metN (Methionine import ATP-binding protein MetN) in Escherichia coli

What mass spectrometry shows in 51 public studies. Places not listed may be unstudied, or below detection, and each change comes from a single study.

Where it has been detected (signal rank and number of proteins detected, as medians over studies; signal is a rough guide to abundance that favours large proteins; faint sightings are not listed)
- cultured cells (Escherichia coli with Escherichia virus T7): #950 of 2700 (1 study)
- cultured cells: #810 of 1900 (38 studies, middle half 490 to 1000)
- cultured cells (Escherichia coli with Piromyces finnis): #1100 of 1600 (1 study)
- cultured cells (Escherichia coli with Escherichia phage hildybeyeler): #1400 of 2400 (1 study)
- biofilm: #1700 of 2600 (1 study)

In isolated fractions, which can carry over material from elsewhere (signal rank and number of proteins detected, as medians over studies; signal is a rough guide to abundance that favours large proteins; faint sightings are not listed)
- cultured cells, protein aggregates: #190 of 2400 (1 study)
- cultured cells, insoluble fraction: #300 of 2100 (1 study)
- cultured cells, 50S ribosomal particles: #200 of 860 (1 study)
- cultured cells, soluble fraction: #320 of 2100 (1 study)
- cultured cells, 40S particles: #240 of 1000 (1 study)
- cultured cells, membrane vesicles, gradient fraction 4: #370 of 2000 (1 study)
- cultured cells, membrane vesicles, gradient fraction 3: #380 of 1600 (1 study)
- cultured cells, membrane vesicles, gradient fraction 5: #430 of 2000 (1 study)
- cultured cells, membranes: #430 of 1600 (2 studies, 300 to 560)
- cultured cells, membrane vesicles, gradient fraction 6: #490 of 2000 (1 study)

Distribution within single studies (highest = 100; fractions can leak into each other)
- fractions of cultured cells: membrane vesicles, gradient fraction 4 100, membrane vesicles, gradient fraction 3 86, membrane vesicles, gradient fraction 5 79, membrane vesicles, gradient fraction 6 64, down to membrane vesicles 30
- fractions of cultured cells: Tris/Triton X-100-soluble fraction 100, Tris/SDS-soluble fraction 27

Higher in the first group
- Escherichia coli K-12 cells; norvaline added vs no addition, editing-deficient IleRS with clpB deletion: 3× (n=4)
- Escherichia coli K-12 cells; norvaline added vs no addition, editing-deficient IleRS: 3× (n=4)
- Escherichia coli W3110 Δrha cells carrying a rhamnose-inducible expression vector, grown in LB; periplasmic hGH production (DsbA signal peptide) vs empty vector: quantified only in DsbA-hGH (n=3)
- Escherichia coli W3110 Δrha cells carrying a rhamnose-inducible expression vector, grown in LB; periplasmic hGH production (Hbp signal peptide) vs empty vector: quantified only in Hbp-hGH (n=3)
- extraintestinal pathogenic Escherichia coli strain UTI89 grown in LB to mid-log phase; miaA deletion vs wild type: 2× (n=3)
- Escherichia coli K-12 DH5α cells grown in M9LB medium; early stationary phase vs exponential phase: 2.3× (n=3)
- OOPS interphase (protein-RNA adducts) from UV-cross-linked Escherichia coli K-12 DH5α cells grown in M9LB medium; exponential phase vs lag phase: 1.3× (n=3)
- OOPS interphase (protein-RNA adducts) from UV-cross-linked Escherichia coli K-12 DH5α cells grown in M9LB medium; early stationary phase vs exponential phase: 1.8× (n=3)
- Escherichia coli K-12 MG1655 cells grown in Gutnick minimal medium and nitrogen-starved for 24 h; hfq deletion vs wild type: 2.8× (n=3)
- Escherichia coli BW25113 cells grown anaerobically in LB with nitrate; mnmA deletion vs wild type: 1.7× (n=3)
- engineered formatotrophic Escherichia coli K4 strains carrying the mevalonate pathway plasmid; evolved K4Me1 vs K4e parental strain, during mevalonate production: 1.6× (n=4)
- soluble fraction of E. coli delta metC cells grown in minimal medium to stationary phase; Resc4 expression vs natural metC expression: 2.9× (n=3)
- human SNU-C5 colorectal cancer cells; EPEC-1 infection (2 h) vs uninfected: 14× (n=2)
- human SNU-C5 colorectal cancer cells; EPEC-2 infection (2 h) vs uninfected: 12× (n=2)
- human SNU-C5 colorectal cancer cells; EPEC-1 TirAA infection (2 h) vs uninfected: 18× (n=2)

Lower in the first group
- Escherichia coli K-12 MG1655 cultures; lon E240K suppressor vs rnpA49 parent, both at 30 C: 1.4× (n=2)
- Escherichia coli BW25113 cells grown in M9 minimal medium; glucose plus casamino acids vs glucose only, wild type: 3.6× (n=3)
- Escherichia coli BW25113 cells grown in M9 minimal medium; glucose plus casamino acids vs glucose only, argR deletion: 4.7× (n=3)
- Escherichia coli cells grown in M9 minimal medium; glucose plus casamino acids vs glucose only, strain LY177: 1.8× (n=3)
- Escherichia coli BW25113 cells grown in Mueller Hinton broth, stationary phase; tolC ybjP double deletion vs wild type, stationary phase: 1.7× (n=3)

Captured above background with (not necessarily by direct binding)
- soluble lysate of Escherichia coli on Ni-NTA columns; Resc4 pull-down vs column without bait: quantified only in Resc4 bait (n=2)

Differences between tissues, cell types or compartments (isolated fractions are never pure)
- Escherichia coli K-12 MG1655 cells grown in LB to early stationary phase; Tris/Triton X-100-soluble fraction vs Tris-soluble fraction: quantified only in Triton-soluble (n=3)